== PF3D7_0415300 – Cyclin-dependent kinase 2 homolog, Plasmodium falciparum ==

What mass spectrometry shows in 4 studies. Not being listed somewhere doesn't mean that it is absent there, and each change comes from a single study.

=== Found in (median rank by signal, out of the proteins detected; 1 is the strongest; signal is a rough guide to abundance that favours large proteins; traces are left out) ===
asexual blood stage (Plasmodium falciparum with Homo sapiens) | rank 1500 of 5900 (1 study)
gametocytes | rank 1300 of 4300 (1 study)
cultured cells (Plasmodium falciparum with Homo sapiens) | rank 1200 of 2600 (1 study)
cultured cells | rank 1600 of 3800 (2 studies, 1200 to 2000)